Small molecules identified in lotus (Nelumbo nucifera) leaf by LC-MS/MS

Lotus leaf is used in Chinese herbal medicine and as a food. It is known for its alkaloids, flavonoids and polyphenols. Its extracts were profiled by liquid chromatography with tandem mass spectrometry, and compounds were named by matching fragment spectra against reference libraries.

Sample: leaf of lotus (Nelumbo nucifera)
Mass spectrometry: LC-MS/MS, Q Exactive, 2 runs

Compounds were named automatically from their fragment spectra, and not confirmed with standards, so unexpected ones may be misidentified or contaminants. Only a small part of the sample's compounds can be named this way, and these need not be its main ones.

| metabolite | runs seen in |
| --- | --- |
| Coclaurine | 2/2 |
| Higenamine | 2/2 |
| Nuciferine | 2/2 |
| Armepavine | 1/2 |
| Glutamine | 1/2 |
| Nicotinamide | 1/2 |
| Syringetin | 1/2 |
| Tyrosine | 1/2 |

Four of the names are benzylisoquinoline alkaloids, the compound class lotus leaf is best known for. Higenamine (norcoclaurine) and coclaurine are early steps of that pathway, armepavine is a methylated relative, and nuciferine is an aporphine alkaloid characteristic of the leaf. Spectral library matching finds only a small part of the compounds present, so most major plant metabolites are missing from this list.